# Dcr-1 Endoribonuclease Dcr-1, Drosophila melanogaster

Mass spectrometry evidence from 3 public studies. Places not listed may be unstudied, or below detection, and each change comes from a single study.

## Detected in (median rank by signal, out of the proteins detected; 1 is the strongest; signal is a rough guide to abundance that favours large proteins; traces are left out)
preblastoderm embryo extract: no. 320 of 2500 (1 study)
S2R+ cells: no. 2300 of 4200 (1 study)

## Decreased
Fl(2)d knockdown vs lacZ control knockdown, in Drosophila S2R+ cells: 1.7-fold (n=4)

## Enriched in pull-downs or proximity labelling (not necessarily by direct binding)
poly(I:C) vs poly(C), in nucleic acid affinity pull-downs from lysates of Drosophila melanogaster S2 cells: quantified only in poly(I:C) (n=4)
poly(A:U) vs poly(U), in nucleic acid affinity pull-downs from lysates of Drosophila melanogaster S2 cells: 15-fold (n=3)